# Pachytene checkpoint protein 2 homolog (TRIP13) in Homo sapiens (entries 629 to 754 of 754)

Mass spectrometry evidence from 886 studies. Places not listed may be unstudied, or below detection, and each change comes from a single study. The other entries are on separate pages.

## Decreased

* ionizing radiation-induced senescence vs proliferating cells, in human hTERT RPE-1 retinal pigment epithelial cells: 9.5-fold (n=4)
* day 7 vs day 0 of differentiation, in human imBMEP-A immortalized bone marrow erythroid progenitor cells: 5.3-fold (n=8)
* replicative senescent vs proliferative, in NP-40-insoluble fraction of human IMR90 lung fibroblasts: 1.6-fold (n=4)
* replicative senescent vs proliferative, both ATP-supplemented, in NP-40-insoluble fraction of human IMR90 lung fibroblasts: 1.7-fold (n=4)
* replicative senescent vs proliferative, in NP-40-soluble fraction of human IMR90 lung fibroblasts: 1.7-fold (n=4)
* replicative senescent vs proliferative, both ATP-supplemented, in NP-40-soluble fraction of human IMR90 lung fibroblasts: 1.6-fold (n=4)
* replicative senescent vs proliferative, in total lysate of human IMR90 lung fibroblasts: 1.6-fold (n=4)
* Inflachromene (5 days) vs untreated, in proliferative early-passage human IMR90 lung fibroblasts: 4.7-fold (n=3)
* serum starvation (0.01% FBS, 1 day) vs complete medium, in proliferative early-passage human IMR90 lung fibroblasts: 2.1-fold (n=3)
* induced hepatocytes vs iPSCs, both control, in induced hepatocytes differentiated from human iPSCs in culture vs human induced pluripotent stem cells: quantified only in iPSC control (n=5)
* Ngn2-induced neurons (18 days) vs hiPSCs, in human hiPSC-derived Ngn2-induced neurons vs human hiPSCs: 2.8-fold (n=2)
* day 4 vs day 0 of neuronal differentiation, in H9 human embryonic stem cells differentiating into induced neurons by NGN2 induction: 1.4-fold (n=2)
* day 6 vs day 0 of neuronal differentiation, in H9 human embryonic stem cells differentiating into induced neurons by NGN2 induction: 1.4-fold (n=2)
* day 8 vs day 0 of neuronal differentiation, in H9 human embryonic stem cells differentiating into induced neurons by NGN2 induction: 1.7-fold (n=2)
* day 10 vs day 0 of neuronal differentiation, in H9 human embryonic stem cells differentiating into induced neurons by NGN2 induction: 1.7-fold (n=2)
* day 12 vs day 0 of neuronal differentiation, in H9 human embryonic stem cells differentiating into induced neurons by NGN2 induction: 1.8-fold (n=2)
* day 7 of neuronal induction vs undifferentiated iPSCs, in human iPSC-derived cells carrying doxycycline-inducible NGN2, cultured feeder-free: 4.3-fold (n=3)
* day 14 of neuronal induction vs undifferentiated iPSCs, in human iPSC-derived cells carrying doxycycline-inducible NGN2, cultured feeder-free: 2.9-fold (n=3)
* day 7 of neuronal differentiation vs undifferentiated iPSCs, in human KOLF2.1J iPSCs differentiated into neurons in culture: 3.8-fold (n=5)
* day 10 of neuronal differentiation vs undifferentiated iPSCs, in human KOLF2.1J iPSCs differentiated into neurons in culture: 5.8-fold (n=5)
* day 14 of neuronal differentiation vs undifferentiated iPSCs, in human KOLF2.1J iPSCs differentiated into neurons in culture: 4.9-fold (n=5)
* day 21 of neuronal differentiation vs undifferentiated iPSCs, in human KOLF2.1J iPSCs differentiated into neurons in culture: 9.7-fold (n=5)
* day 28 of neuronal differentiation vs undifferentiated iPSCs, in human KOLF2.1J iPSCs differentiated into neurons in culture: 8.4-fold (n=5)
* day 5 vs day 0 of doxycycline-induced NGN3 differentiation, in human NGN3-inducible iPSC-derived neurons (NGN3m line) differentiated in culture: 2-fold (n=3)
* day 5 vs day 3 of doxycycline-induced NGN3 differentiation, in human NGN3-inducible iPSC-derived neurons (NGN3m line) differentiated in culture: 2.3-fold (n=3)
* day 4 of differentiation vs day 0 iPSCs, in human Ff-I01 iPSCs differentiated into hepatocyte-like cells in 2D culture: 2.1-fold (n=2)
* day 7 of differentiation vs day 0 iPSCs, in human Ff-I01 iPSCs differentiated into hepatocyte-like cells in 2D culture: 3.5-fold (n=3)
* day 9 of differentiation vs day 0 iPSCs, in human Ff-I01 iPSCs differentiated into hepatocyte-like cells in 2D culture: 2.7-fold (n=3)
* day 11 of differentiation vs day 0 iPSCs, in human Ff-I01 iPSCs differentiated into hepatocyte-like cells in 2D culture: 3-fold (n=3); this study has 3 more such comparisons
* apical-out suspension culture vs Matrigel culture, both in differentiation medium for 6 days, in human jejunal enteroids derived from adult stem cells: 2.5-fold (n=4)
* PMA vs untreated, in SNORD127-inactivated cells, in human K562 cells with SNORD127 gene inactivated: 1.5-fold (n=3)
* PMA vs untreated, in SNORD98-inactivated cells, in human K562 cells with SNORD98 gene inactivated: 1.6-fold (n=4)
* PMA vs untreated, in SNORD91A-inactivated cells, in human K562 cells with SNORD91A gene inactivated: 1.7-fold (n=4)
* differentiation day 2 (48 h) vs proliferating myoblasts (day -1), in immortalized human KM155C25 skeletal muscle satellite cells: 1.6-fold (n=3)
* differentiation day 3 (72 h) vs proliferating myoblasts (day -1), in immortalized human KM155C25 skeletal muscle satellite cells: 2-fold (n=3)
* differentiation day 4 (96 h) vs proliferating myoblasts (day -1), in immortalized human KM155C25 skeletal muscle satellite cells: 2.3-fold (n=3)
* 10 nM R1881 vs ethanol vehicle, in human LNCaP cells grown in charcoal-stripped serum medium: 4-fold (n=3)
* day 15 of differentiation vs day 0, wild type, in human LUHMES cells differentiated towards neurons in culture: 7.1-fold (n=3)
* ovariectomy with vehicle vs intact mice with vehicle, in MM134 human lobular carcinoma cell xenograft tumours grown intraductally in mouse mammary glands: 2.2-fold (n=5)
* doxycycline-induced EWSR1-FLI1 knockdown vs untreated, in human MHH-ES-1 Ewing sarcoma cells with doxycycline-inducible EWSR1-FLI1 shRNA: 2.2-fold (n=3)
* 100 nM crenolanib vs DMSO control, in extracellular vesicles secreted by human MOLM-14 acute myeloid leukemia cells: 1.8-fold (n=3)
* 10 nM crenolanib plus 50 nM HPI-1 vs DMSO control, in extracellular vesicles secreted by human MOLM-14 acute myeloid leukemia cells: 1.6-fold (n=3)
* day 10 vs day 1 of differentiation, without IGF1, in primary human myotubes differentiated in culture from skeletal muscle myoblasts in serum-free medium: 12-fold (n=4)
* day 10 vs day 1 of differentiation, with IGF1, in primary human myotubes differentiated in culture from skeletal muscle myoblasts in serum-free medium: 7-fold (n=4)
* doxycycline-induced CDS2 knockout vs DMSO vehicle, in human OMM2.5 uveal melanoma cells expressing Cas9 with a doxycycline-inducible CDS2 sgRNA: 1.5-fold (n=3)
* sotorasib (5 days) vs DMSO, in human pancreatic ductal adenocarcinoma cells: 1.7-fold (n=3)
* 5 uM brequinar (24 h) vs DMSO, in human PaTu-8902 pancreatic cancer cells: 1.5-fold (n=3)
* 500 nM brequinar (7 days) vs DMSO, in human PaTu-8902 pancreatic cancer cells: 1.3-fold (n=3)
* 5 uM brequinar (7 days) vs DMSO, in human PaTu-8902 pancreatic cancer cells: 1.4-fold (n=3)
* doxycycline-induced EWSR1-FLI1 knockdown vs untreated, in human POE Ewing sarcoma cells with doxycycline-inducible EWSR1-FLI1 shRNA: 1.5-fold (n=3)
* doxycycline-induced EWSR1-FLI1 knockdown vs untreated, in human RD-ES Ewing sarcoma cells with doxycycline-inducible EWSR1-FLI1 shRNA: 1.6-fold (n=3)
* day 3 vs day 0 of neuronal induction, 2D culture, in human ReNcell neural stem cells differentiated into neurons: 1.6-fold (n=2)
* day 8 vs day 0 of neuronal induction, 2D culture, in human ReNcell neural stem cells differentiated into neurons: 2.8-fold (n=2)
* day 18 vs day 0 of neuronal induction, 2D culture, in human ReNcell neural stem cells differentiated into neurons: 2.9-fold (n=2)
* day 3 vs day 0 of neuronal induction, 3D culture, in human ReNcell neural stem cells differentiated into neurons: 1.5-fold (n=2); this study has 2 more such comparisons
* retinoic acid (7 days) vs vehicle, in human SH-SY5Y neuroblastoma cells: 2.2-fold (n=3)
* differentiated vs undifferentiated, wild type, in human SH-SY5Y neuroblastoma cells: 1.9-fold (n=3)
* FT671 vs DMSO, undifferentiated, in human SH-SY5Y neuroblastoma cells: 1.5-fold (n=3)
* retinoic acid in 10% FBS for 6 days vs undifferentiated, in human SH-SY5Y neuroblastoma cells: 1.7-fold (n=3)
* retinoic acid then retinoic acid plus TPA in 10% FBS for 6 days vs undifferentiated, in human SH-SY5Y neuroblastoma cells: 2.2-fold (n=3)
* retinoic acid then retinoic acid plus TPA in 3% FBS for 6 days vs undifferentiated, in human SH-SY5Y neuroblastoma cells: 1.6-fold (n=3)
* differentiation for 10 days vs undifferentiated, wild type, in human SH-SY5Y neuroblastoma cells: 4.3-fold (n=3)
* doxycycline-induced EWSR1-FLI1 knockdown vs untreated, in human SK-ES-1 Ewing sarcoma cells with doxycycline-inducible EWSR1-FLI1 shRNA: 1.6-fold (n=3)
* PMA-differentiated M0 macrophages vs undifferentiated THP-1 monocytes, in PMA-differentiated human THP-1 macrophages vs human THP-1 cells: 4.8-fold (n=3)
* TBXT-inhibiting DARPin D4 vs control DARPin E3_5, both with non-targeting sgRNA, in human UM-Chor1 chordoma cells expressing Cas9: 2.2-fold (n=3)
* TBXT-inhibiting DARPin D4 vs control DARPin E3_5, both with IGFBP3 knockout, in human UM-Chor1 chordoma cells expressing Cas9: 2.1-fold (n=3)
* reconditioning with whole blood vs decellularized, in tissue-engineered human veins: 1.4-fold (n=15)
* TA shRNA knockdown vs no knockdown, both with doxycycline for 9 days, in human WaGa Merkel cell carcinoma cells: quantified only in control (n=3)
* aging vs control, in human WI-38 fibroblast cells: 6-fold

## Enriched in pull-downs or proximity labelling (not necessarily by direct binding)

* 3xFLAG-AMBRA1 pull-down vs 3xFLAG alone, in anti-FLAG pull-downs from human BT-12 atypical teratoid rhabdoid tumor cells: 2.3-fold (n=5)
* GFP-ERCC1 R156W pull-down vs GFP alone, after UV, in anti-GFP pull-downs from human ERCC1-deficient cells expressing GFP constructs: 2.2-fold (n=4)
* wild-type iRhom2-3xHA pull-down vs GFP control, in anti-HA immunoprecipitates from human HEK293 cells stably expressing GFP or HA-tagged mouse iRhom2: 2.6-fold (n=3)
* wild-type HA-N-MYC pull-down vs control pull-down, in anti-HA pull-downs from human HEK293 cells: 2.7-fold (n=2)
* P44L HA-N-MYC pull-down vs control pull-down, in anti-HA pull-downs from human HEK293 cells: 2.8-fold (n=2)
* wild-type GCase pull-down vs empty vector control, in anti-FLAG pull-downs from human Flp-In T-REx HEK293 cells inducibly expressing V5-FLAG-tagged GCase or empty vector: 3.9-fold (n=2)
* L444P GCase pull-down vs empty vector control, in anti-FLAG pull-downs from human Flp-In T-REx HEK293 cells inducibly expressing V5-FLAG-tagged GCase or empty vector: 3.6-fold (n=2)
* FLAG-POLR3B wild type pull-down vs empty FLAG vector, both with riluzole, in anti-FLAG pull-downs from human HEK293 cells transfected with FLAG-tagged constructs: quantified only in WT riluzole (n=3)
* FLAG-POLR3B R103H pull-down vs empty FLAG vector, both with riluzole, in anti-FLAG pull-downs from human HEK293 cells transfected with FLAG-tagged constructs: quantified only in R103H riluzole (n=3)
* FLAG-RhoA induced with doxycycline vs no doxycycline, in anti-FLAG pull-downs from human HEK293 cells stably expressing Gαq with doxycycline-inducible FLAG-RhoA: 3.7-fold (n=3)
* APEX2-ULK1 vs APEX2 alone, both with FIP200 siRNA, in APEX2 proximity-labelling streptavidin pull-downs from human HEK293 Flp-In T-REx cells: 2.4-fold (n=3)
* HA-CCDC127 pull-down vs mock, both in FAM136A knockout cells, in anti-HA immunoprecipitates from human HEK293 Flp-In T-REx FAM136A knockout cells grown on glucose: quantified only in HA-CCDC127 (n=4)
* Halo-SAP25 del110-119 pull-down vs Halo alone, in Halo-tag affinity purifications from transiently transfected human 293T cells: quantified only in SAP25 del110-119 (n=3)
* BirA*-LSD1 pull-down vs BirA*-NLS, in streptavidin pull-downs from human HEK293T cells transiently expressing BirA* fusion proteins: 4.3-fold (n=3)
* HDAC1-BirA* pull-down vs BirA*-NLS, in streptavidin pull-downs from human HEK293T cells transiently expressing BirA* fusion proteins: 2.5-fold (n=3)
* BirA*-PHF21A pull-down vs BirA*-NLS, in streptavidin pull-downs from human HEK293T cells transiently expressing BirA* fusion proteins: 4.1-fold (n=3)
* Strep-Nsp8 (with Nsp7) pull-down vs mock-transfected control pull-down, in Strep pull-downs from human HEK293T cells: 4.9-fold (n=3)
* APEX2-SEC12 vs APEX2 alone, in parental cells, in human 293T cells expressing APEX2 alone or APEX2-tagged ER exit site components: 2.3-fold (n=4)
* APEX2-SEC23B vs APEX2 alone, in parental cells, in human 293T cells expressing APEX2 alone or APEX2-tagged ER exit site components: 2.1-fold (n=4)
* APEX2-SEC31A vs APEX2 alone, in parental cells, in human 293T cells expressing APEX2 alone or APEX2-tagged ER exit site components: 2.8-fold (n=4)
* APEX2-SEC16A vs APEX2 alone, in TECPR2 mutant cells, in human 293T cells expressing APEX2 alone or APEX2-tagged ER exit site components: 2.1-fold (n=4)
* FAM134C homodimer pull-down vs Venus fragments alone, in anti-GFP pull-downs from human HEK293T cells transiently expressing split-Venus fragments: 2.6-fold (n=3)
* AIFM1-HA pull-down vs mock, in anti-HA pull-downs from human HEK293T AIFM1 knockout cells: quantified only in AIFM1-HA (n=4)
* E6AP-Ub conjugate pull-down vs empty beads, in Strep-Tactin XT pull-downs from human HEK293T cell lysate: quantified only in E6AP-Ub bait (n=3)
* E6AP-Ub conjugate pull-down vs ubiquitin bait pull-down, in Strep-Tactin XT pull-downs from human HEK293T cell lysate: quantified only in E6AP-Ub bait (n=3)
* NUDT5 Y74F-3xFlag pull-down vs untagged control pull-down, in anti-FLAG pull-downs from human HEK293T cells: 2-fold (n=3, technical repeats)
* ATG7(2) pull-down vs empty vector pull-down, in anti-FLAG pull-downs from human Huh7 cells: 2.5-fold (n=3)
* Flag-UBL3 pull-down vs Flag empty vector, in anti-FLAG pull-downs from human MDA-MB-231 cells: 11-fold (n=3)
* StcE E447D pull-down vs unenriched lysate, in StcE E447D mucin pull-downs from human OVCAR-3 ovarian cancer cell lysate vs human OVCAR-3 ovarian cancer cell lysate: 13-fold (n=3)
* HA-FLAG-CCNF pull-down vs HA-FLAG-TBC1D7 pull-down, in anti-HA pull-downs from human SH-SY5Y cells stably expressing HA-FLAG-tagged proteins: 31-fold (n=3)
* anti-SUMO2/3 IP vs control IgG IP, in SENP3 knockout cells, in immunoprecipitates from human U2OS cells: 2-fold (n=3)
* G3BP1-APEX vs NES-APEX pull-down, both with QUMA-1 and arsenate stress, in streptavidin pull-downs of APEX-biotinylated proteins from tetracycline-induced human U2OS cells under sodium arsenate stress: 2.6-fold (n=4)
* APEX2-ULK1 wild type vs APEX2 alone, both tethered to mitochondria, in APEX2 proximity-labelling streptavidin pull-downs from human U2OS Flp-In T-REx cells expressing mitochondria-anchored FRB-FIS1: 3.3-fold (n=3)

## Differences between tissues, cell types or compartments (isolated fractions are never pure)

* blood outgrowth endothelial cells vs umbilical vein endothelial cells, both untreated, in Homo sapiens: 3-fold lower (n=3)
* nucleus vs cytoplasm in mock-infected cells, in Homo sapiens cultured cells: 10-fold lower (n=4)
* cultured fibroblasts vs cultured keratinocytes, in Homo sapiens: 1.9-fold higher (n=5)
* exomeres vs extracellular vesicle pellet, 3D culture, in conditioned medium of human DiFi colorectal cancer cells: quantified only in EV pellet 3D (n=3)
* supermeres vs extracellular vesicle pellet, 3D culture, in conditioned medium of human DiFi colorectal cancer cells: quantified only in EV pellet 3D (n=3)
* HCT116 vs HCT15 cells, both with BSA vehicle, in Homo sapiens: 1.9-fold lower (n=6)
* nuclear fraction vs cytoplasmic fraction, in Homo sapiens HEK293F cells: 6.6-fold lower (n=4)
* microsomes vs cell lysate, in human HEK293T cells expressing cleavable epitope-tagged REEP5: 1.5-fold lower (n=3)
* microsomes vs cell lysate, in human HEK293T cells expressing cleavable epitope-tagged SEC61b: 1.4-fold lower (n=3)
* HepG2 cells vs PH5CH hepatocytes, in Homo sapiens: 4.3-fold lower (n=3)
* HT-29 cells vs iPSCs, in Homo sapiens: 1.4-fold higher (n=3)
* Huh-7 Lunet hepatoma cells vs HEK293 cells, in Homo sapiens: 5.8-fold lower (n=4)
* hiPS cells vs HEK293 cells, both carrying inducible KRAB-dCas9, in Homo sapiens: 5-fold lower (n=3)
* KURAMOCHI vs OVSAHO cells, in Homo sapiens: 1.6-fold higher (n=6)
* MCF-7 vs HEK293 cells, in Homo sapiens: 3.7-fold lower (n=3)
* nucleus vs whole cell input, in human neural stem cells: 3.2-fold lower (n=4)
* nucleus vs cytosol, in human neural stem cells: 3.9-fold lower (n=4)
* ductal organoids vs exocrine tissue, in Homo sapiens: quantified only in Ductal organoids (n=2)
* RKO cells vs iPSCs, in Homo sapiens: 1.4-fold higher (n=3)

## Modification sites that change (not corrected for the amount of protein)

* K190 acetylation (Q15645): HDAC3 knockout with catalytically inactive HDAC3 vs wild type, in human HAP1 cells: 1.4-fold lower (n=3)
* K195 acetylation (Q15645): HDAC3 knockout with catalytically inactive HDAC3 vs wild type, in human HAP1 cells: 1.5-fold lower (n=3)
* K231 acetylation (Q15645): HDAC3 knockout with catalytically inactive HDAC3 vs wild type, in human HAP1 cells: 1.6-fold lower (n=3)
* K34 acetylation (Q15645): HDAC3 knockout with catalytically inactive HDAC3 vs wild type, in human HAP1 cells: 2.1-fold lower (n=3)
* S18 phosphorylation (Q15645): 10% serum (10 min) vs untreated, in human ML-1 cells: 1.9-fold higher (n=4)